MTCH2 – Mitochondrial carrier homolog 2 in Bos taurus [Q9N285]

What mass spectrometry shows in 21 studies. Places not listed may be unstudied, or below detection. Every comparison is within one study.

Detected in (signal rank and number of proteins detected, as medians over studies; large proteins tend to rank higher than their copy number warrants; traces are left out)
- sperm [#43 of 1700 (3 studies, 40 to 86)]
- liver [#200 of 720 (1 study)]
- kidney [#670 of 5200 (1 study)]
- cerebral cortex [#360 of 1200 (1 study)]
- granulosa cells [#740 of 4100 (1 study)]
- MDBK cells (Bos taurus with Caprine alphaherpesvirus 1) [#660 of 3100 (1 study)]
- MDBK cells [#740 of 3100 (1 study)]
- anterior pituitary [#1000 of 3800 (1 study)]
- rumen epithelium [#970 of 3000 (1 study)]
- cumulus cells [#910 of 2100 (1 study)]
- corpus luteum [#950 of 1700 (1 study)]
- arcuate nucleus [#1600 of 4300 (1 study)]
- milk somatic cells [#980 of 1500 (1 study)]
- blastocyst [#1300 of 2300 (1 study)]
- endometrial epithelial cells [#1100 of 1700 (1 study)]
- peripheral blood lymphocytes [#1200 of 1900 (1 study)]
- myoblasts [#2000 of 4800 (1 study)]
- testis [#2400 of 4400 (1 study)]

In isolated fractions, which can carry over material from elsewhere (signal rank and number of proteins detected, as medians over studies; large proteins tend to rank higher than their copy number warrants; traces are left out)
- heart, mitochondria [#260 of 3500 (1 study)]
- liver, membranes [#300 of 1000 (1 study)]

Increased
- pregnancy month 1-2 vs estrous cycle day 8-12, in corpus luteum of German Fleckvieh dairy cows: 1.7-fold (n=8)
- conventional differentiation medium vs undifferentiated myoblasts in myoblast medium, in primary bovine myoblast lines derived from skeletal muscle and expanded in culture: 1.7-fold (n=2)